Zfp407 (Zinc finger protein 407) in Mus musculus

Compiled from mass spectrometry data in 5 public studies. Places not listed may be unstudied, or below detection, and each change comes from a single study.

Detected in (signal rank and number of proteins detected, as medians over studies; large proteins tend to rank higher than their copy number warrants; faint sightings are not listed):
- Th2 cells — no. 3300 of 7200 (1 study)
- CD4+ T cells — no. 3900 of 7100 (1 study)
- blood progenitor cells — no. 4700 of 8300 (1 study)
- B cells — no. 4900 of 7500 (1 study)

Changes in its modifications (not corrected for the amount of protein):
- S221 phosphorylation (G3UVV3): mouse Ba/F3 pro-B cells expressing JAK2 V617F | Ybx1 shRNA knockdown vs non-targeting shRNA | 1.8x lower (n=4)